Haus6, HAUS augmin like complex subunit 6, Rattus norvegicus

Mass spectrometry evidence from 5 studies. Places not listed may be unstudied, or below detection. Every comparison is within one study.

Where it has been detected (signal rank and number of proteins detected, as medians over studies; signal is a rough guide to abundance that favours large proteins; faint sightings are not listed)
• cultured neuronal cells | #570 of 6300 (1 study)
• spermatocytes | #2500 of 4300 (1 study)
• Sertoli cells | #2700 of 4400 (1 study)
• INS-1 cells | #3400 of 5000 (1 study)

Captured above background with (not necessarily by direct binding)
• TTBK2 pull-down vs GFP control [streptavidin pull-downs of biotinylated proteins from cultured rat cortical neurons expressing BioID2 fusions]: quantified only in TTBK2 bait (n=3)

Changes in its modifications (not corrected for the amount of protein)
• S505 phosphorylation (A0A0G2K4Y6): myocardial hypertrophy and fibrosis model vs control [rat cardiac cells in an in vitro model of myocardial hypertrophy and fibrosis]: 1.9x lower (n=3)